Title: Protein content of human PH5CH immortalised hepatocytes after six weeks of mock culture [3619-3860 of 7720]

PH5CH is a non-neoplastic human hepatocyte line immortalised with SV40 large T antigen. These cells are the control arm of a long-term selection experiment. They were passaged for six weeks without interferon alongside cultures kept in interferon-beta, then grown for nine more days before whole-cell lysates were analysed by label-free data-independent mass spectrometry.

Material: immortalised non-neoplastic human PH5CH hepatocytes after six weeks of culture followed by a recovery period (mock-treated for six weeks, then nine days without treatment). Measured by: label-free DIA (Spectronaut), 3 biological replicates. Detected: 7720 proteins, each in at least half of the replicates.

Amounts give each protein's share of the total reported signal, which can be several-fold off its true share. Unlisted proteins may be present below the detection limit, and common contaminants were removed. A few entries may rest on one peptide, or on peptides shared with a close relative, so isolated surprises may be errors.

Gene	Description	Abundance (ppm)
GLB1	Beta-galactosidase	20
TRAF2	TNF receptor-associated factor 2	20
PPM1B	Protein phosphatase 1B	20
LGALSL	Galectin-related protein	20
BPGM	Bisphosphoglycerate mutase	20
ARFGAP3	ADP-ribosylation factor GTPase-activating protein 3	20
ANO10	Anoctamin-10	20
LNPEP	Leucyl-cystinyl aminopeptidase	20
ARHGEF18	Rho guanine nucleotide exchange factor 18	20
RXRB	Retinoic acid receptor RXR-beta	20
PARVB	Beta-parvin	20
APOOL	MICOS complex subunit MIC27	20
ZNRD2	Protein ZNRD2	20
PPFIBP1	Liprin-beta-1	20
CANT1	Soluble calcium-activated nucleotidase 1	20
EZH2	Histone-lysine N-methyltransferase EZH2	20
KTI12	Protein KTI12 homolog	20
BLOC1S3	Biogenesis of lysosome-related organelles complex 1 subunit 3	20
COG7	Conserved oligomeric Golgi complex subunit 7	20
CEP97	Centrosomal protein of 97 kDa	20
TSC22D1	TSC22 domain family protein 1	20
GSTT2/GSTT2B	Glutathione S-transferase theta-2	20
ARHGAP35	Rho GTPase-activating protein 35	20
MED14	Mediator of RNA polymerase II transcription subunit 14	20
PTBP3	Polypyrimidine tract-binding protein 3	20
PRG4	Proteoglycan 4	20
NR2F1	COUP transcription factor 1	20
CDC42EP4	Cdc42 effector protein 4	20
FNTB	Protein farnesyltransferase subunit beta	20
PRRC2B	Protein PRRC2B	20
ZFP36L1	mRNA decay activator protein ZFP36L1	20
FMC1	Protein FMC1 homolog	20
GM2A	Ganglioside GM2 activator	20
BCL10	B-cell lymphoma/leukemia 10	20
BORCS6	BLOC-1-related complex subunit 6	20
ERGIC3	Endoplasmic reticulum-Golgi intermediate compartment protein 3	20
HMCES	Abasic site processing protein HMCES	20
FOXC2	Forkhead box protein C2	20
NUB1	NEDD8 ultimate buster 1	20
MSI2	RNA-binding protein Musashi homolog 2	20
OTUD4	OTU domain-containing protein 4	20
SPAG1	Sperm-associated antigen 1	20
Q6ZSR9	Uncharacterized protein FLJ45252	20
CMSS1	Protein CMSS1	20
SLC30A7	Zinc transporter 7	20
TEAD1	Transcriptional enhancer factor TEF-1	20
CDK12	Cyclin-dependent kinase 12	20
SBNO2	Protein strawberry notch homolog 2	20
DPF2	Zinc finger protein ubi-d4	20
MRPS21	Small ribosomal subunit protein bS21m	20
MTARC2	Mitochondrial amidoxime reducing component 2	20
PARP4	Protein mono-ADP-ribosyltransferase PARP4	20
RASA3	Ras GTPase-activating protein 3	20
EHHADH	Peroxisomal bifunctional enzyme	20
PPFIA1	Liprin-alpha-1	20
MGAT1	Alpha-1,3-mannosyl-glycoprotein 2-beta-N-acetylglucosaminyltransferase	20
VPS72	Vacuolar protein sorting-associated protein 72 homolog	20
DDX43	Probable ATP-dependent RNA helicase DDX43	20
TOM1L2	TOM1-like protein 2	20
GOLM1	Golgi membrane protein 1	20
CRTC1	CREB-regulated transcription coactivator 1	20
CTDSPL2	CTD small phosphatase-like protein 2	20
DSCC1	Sister chromatid cohesion protein DCC1	20
LCMT1	Leucine carboxyl methyltransferase 1	20
BCL7B	B-cell CLL/lymphoma 7 protein family member B	20
WRAP53	Telomerase Cajal body protein 1	20
TSR2	Pre-rRNA-processing protein TSR2 homolog	20
CCDC43	Coiled-coil domain-containing protein 43	20
SLC67A1	Solute carrier family 67 member A1	20
TAF2	Transcription initiation factor TFIID subunit 2	20
ORC6	Origin recognition complex subunit 6	20
CDC45	Cell division control protein 45 homolog	20
TIMP1	Metalloproteinase inhibitor 1	20
UBQLN4	Ubiquilin-4	20
EI24	Etoposide-induced protein 2.4 homolog	20
ME3	NADP-dependent malic enzyme, mitochondrial	20
POLR2I	DNA-directed RNA polymerase II subunit RPB9	20
CUTC	Copper homeostasis protein cutC homolog	20
ATXN3	Ataxin-3	20
DNAJC11	DnaJ homolog subfamily C member 11	20
NFYB	Nuclear transcription factor Y subunit beta	20
WDR70	WD repeat-containing protein 70	20
PIH1D1	PIH1 domain-containing protein 1	20
SLC35A4	SLC35A4 upstream open reading frame protein	20
SKA3	Spindle and kinetochore-associated protein 3	20
LIX1L	LIX1-like protein	19
MRPL14	Large ribosomal subunit protein uL14m	19
ATG4B	Cysteine protease ATG4B	19
TMEM223	Transmembrane protein 223	19
DHX37	Probable ATP-dependent RNA helicase DHX37	19
RNF220	E3 ubiquitin-protein ligase RNF220	19
ARL4C	ADP-ribosylation factor-like protein 4C	19
RNF114	E3 ubiquitin-protein ligase RNF114	19
MFN2	Mitofusin-2	19
URB1	Nucleolar pre-ribosomal-associated protein 1	19
TLE5	TLE family member 5	19
EXOC1	Exocyst complex component 1	19
C8orf33	UPF0488 protein C8orf33	19
ARIH1	E3 ubiquitin-protein ligase ARIH1	19
NDC1	Nucleoporin NDC1	19
PYCARD	Apoptosis-associated speck-like protein containing a CARD	19
YJU2	Splicing factor YJU2	19
SKIC2	Superkiller complex protein 2	19
TPRKB	EKC/KEOPS complex subunit TPRKB	19
CCDC134	Coiled-coil domain-containing protein 134	19
ERLIN1	Erlin-1	19
RELCH	RAB11-binding protein RELCH	19
TRAF6	TNF receptor-associated factor 6	19
LRRFIP2	Leucine-rich repeat flightless-interacting protein 2	19
CLPTM1L	Lipid scramblase CLPTM1L	19
NPC1	NPC intracellular cholesterol transporter 1	19
PNPLA4	Patatin-like phospholipase domain-containing protein 4	19
MAP3K20	Mitogen-activated protein kinase kinase kinase 20	19
C2orf49	Ashwin	19
TDP2	Tyrosyl-DNA phosphodiesterase 2	19
TMED7	Transmembrane emp24 domain-containing protein 7	19
NPTN	Neuroplastin	19
RNASEH2B	Ribonuclease H2 subunit B	19
SYNPO	Synaptopodin	19
URB2	Unhealthy ribosome biogenesis protein 2 homolog	19
FAM91A1	Protein FAM91A1	19
ATOX1	Copper transport protein ATOX1	19
ITGA5	Integrin alpha-5	19
COX7A2L	Cytochrome c oxidase subunit 7A2-like, mitochondrial	19
SMARCC2	SWI/SNF complex subunit SMARCC2	19
PTDSS2	Phosphatidylserine synthase 2	19
PTRHD1	Putative peptidyl-tRNA hydrolase PTRHD1	19
FBLN1	Fibulin-1	19
ZMIZ2	Zinc finger MIZ domain-containing protein 2	19
RABEPK	Rab9 effector protein with kelch motifs	19
ABCB10	ATP-binding cassette sub-family B member 10, mitochondrial	19
GPT2	Alanine aminotransferase 2	19
NCOR2	Nuclear receptor corepressor 2	19
POP7	Ribonuclease P protein subunit p20	19
DHX38	Pre-mRNA-splicing factor ATP-dependent RNA helicase PRP16	19
SAP30L	Histone deacetylase complex subunit SAP30L	19
CNOT2	CCR4-NOT transcription complex subunit 2	19
SPINDOC	Spindlin interactor and repressor of chromatin-binding protein	19
GSDMD	Gasdermin-D	19
UBR2	E3 ubiquitin-protein ligase UBR2	19
AMPH	Amphiphysin	19
SLX9	Ribosome biogenesis protein SLX9 homolog	19
NIFK	MKI67 FHA domain-interacting nucleolar phosphoprotein	19
HBS1L	HBS1-like protein	19
COMT	Catechol O-methyltransferase	19
WBP2	WW domain-binding protein 2	19
CNOT11	CCR4-NOT transcription complex subunit 11	19
FRY	Protein furry homolog	19
MBD2	Methyl-CpG-binding domain protein 2	19
NTPCR	Cancer-related nucleoside-triphosphatase	19
TRMT1L	tRNA (guanine(27)-N(2))-dimethyltransferase	19
TRIM11	E3 ubiquitin-protein ligase TRIM11	19
CDC42BPB	Serine/threonine-protein kinase MRCK beta	19
POLR1B	DNA-directed RNA polymerase I subunit RPA2	19
RNF149	E3 ubiquitin-protein ligase RNF149	19
FUT8	Alpha-(1,6)-fucosyltransferase	19
DCXR	L-xylulose reductase	19
GOLM2	Protein GOLM2	19
RASA1	Ras GTPase-activating protein 1	19
OSCP1	Protein OSCP1	19
BDH2	Dehydrogenase/reductase SDR family member 6	19
MBIP	MAP3K12-binding inhibitory protein 1	19
STAM	Signal transducing adapter molecule 1	19
PFKFB3	6-phosphofructo-2-kinase/fructose-2,6-bisphosphatase 3	19
FAM177A1	Protein FAM177A1	19
ARHGAP12	Rho GTPase-activating protein 12	19
NVL	Nuclear valosin-containing protein-like	19
UTP4	U3 small nucleolar RNA-associated protein 4 homolog	19
NADK2	NAD kinase 2, mitochondrial	19
AP1S2	AP-1 complex subunit sigma-2	19
MVK	Mevalonate kinase	19
ADO	2-aminoethanethiol dioxygenase	19
YIPF3	Protein YIPF3	19
SAMD1	Sterile alpha motif domain-containing protein 1	19
POMK	Protein O-mannose kinase	19
C8orf82	UPF0598 protein C8orf82	19
SPEN	Msx2-interacting protein	19
MFN1	Mitofusin-1	19
CEBPZ	CCAAT/enhancer-binding protein zeta	19
SPIN1	Spindlin-1	19
S100A4	Protein S100-A4	19
ZCCHC10	Zinc finger CCHC domain-containing protein 10	19
FAM3C	Protein FAM3C	19
FIGNL1	Fidgetin-like protein 1	19
ATP6V1G1	V-type proton ATPase subunit G 1	19
ESF1	ESF1 homolog	19
B3GAT3	Galactosylgalactosylxylosylprotein 3-beta-glucuronosyltransferase 3	19
RRAGC	Ras-related GTP-binding protein C	19
PTPN14	Tyrosine-protein phosphatase non-receptor type 14	19
MMTAG2	Multiple myeloma tumor-associated protein 2	19
KIF14	Kinesin-like protein KIF14	19
SNAPIN	SNARE-associated protein Snapin	19
TMX3	Protein disulfide-isomerase TMX3	19
CNOT9	CCR4-NOT transcription complex subunit 9	19
PTDSS1	Phosphatidylserine synthase 1	19
METTL14	N(6)-adenosine-methyltransferase non-catalytic subunit METTL14	19
LAMTOR2	Ragulator complex protein LAMTOR2	19
TERF2IP	Telomeric repeat-binding factor 2-interacting protein 1	19
HABP4	Intracellular hyaluronan-binding protein 4	19
MLLT1	Protein ENL	19
FLT1	Vascular endothelial growth factor receptor 1	19
PPP1R8	Nuclear inhibitor of protein phosphatase 1	18
COQ3	Ubiquinone biosynthesis O-methyltransferase, mitochondrial	18
NOA1	Nitric oxide-associated protein 1	18
HDAC3	Histone deacetylase 3	18
SERPINB9	Serpin B9	18
SRBD1	S1 RNA-binding domain-containing protein 1	18
MPP1	55 kDa erythrocyte membrane protein	18
ACYP1	Acylphosphatase-1	18
VCAM1	Vascular cell adhesion protein 1	18
DPH1	2-(3-amino-3-carboxypropyl)histidine synthase subunit 1	18
CCNA2	Cyclin-A2	18
TLN2	Talin-2	18
PHIP	PH-interacting protein	18
PLIN2	Perilipin-2	18
ITM2C	Integral membrane protein 2C	18
PXN	Paxillin	18
GTPBP10	GTP-binding protein 10	18
ERI3	ERI1 exoribonuclease 3	18
INTS7	Integrator complex subunit 7	18
TFAP2A	Transcription factor AP-2-alpha	18
ERCC2	General transcription and DNA repair factor IIH helicase subunit XPD	18
LIMS1	LIM and senescent cell antigen-like-containing domain protein 1	18
USP28	Ubiquitin carboxyl-terminal hydrolase 28	18
RTN4IP1	NAD(P)H oxidoreductase RTN4IP1, mitochondrial	18
GNAQ	Guanine nucleotide-binding protein G(q) subunit alpha	18
GLIPR2	Golgi-associated plant pathogenesis-related protein 1	18
VPS13A	Intermembrane lipid transfer protein VPS13A	18
BORCS5	BLOC-1-related complex subunit 5	18
FZD2	Frizzled-2	18
CIAO2A	Cytosolic iron-sulfur assembly component 2A	18
ATP2B4	Plasma membrane calcium-transporting ATPase 4	18
MAPRE3	Microtubule-associated protein RP/EB family member 3	18
BCKDK	Branched-chain alpha-ketoacid dehydrogenase kinase	18
TRIM14	Tripartite motif-containing protein 14	18
MRPS14	Small ribosomal subunit protein uS14m	18
KIFC3	Kinesin-like protein KIFC3	18
CPSF4	Cleavage and polyadenylation specificity factor subunit 4	18
MED24	Mediator of RNA polymerase II transcription subunit 24	18
HJURP	Holliday junction recognition protein	18
B4GAT1	Beta-1,4-glucuronyltransferase 1	18
ZNF428	Zinc finger protein 428	18